== V5HY24 putative eukaryotic translation initiation factor 4h, Ixodes ricinus ==

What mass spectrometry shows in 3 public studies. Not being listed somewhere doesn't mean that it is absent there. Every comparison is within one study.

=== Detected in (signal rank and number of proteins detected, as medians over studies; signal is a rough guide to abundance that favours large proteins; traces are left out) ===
- midgut  rank 180 of 800 (3 studies, 170 to 440)

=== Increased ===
- 6 days after detachment vs unfed [midgut of adult female Ixodes ricinus ticks]: 1.6× (n=3)

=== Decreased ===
- 5 days of feeding vs unfed [midgut of adult female Ixodes ricinus ticks]: 2× (n=3)